== Xenopus tropicalis DNA-(apurinic or apyrimidinic site) endonuclease (apex1) [A0A803JZR4] ==

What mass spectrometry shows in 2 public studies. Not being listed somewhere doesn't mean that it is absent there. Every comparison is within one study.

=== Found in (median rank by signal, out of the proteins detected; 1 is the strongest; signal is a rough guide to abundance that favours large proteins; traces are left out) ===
- embryo — #970 of 1900 (1 study)
- toe tip — #1300 of 2300 (1 study)
- toe tip with claw — #1400 of 2100 (1 study)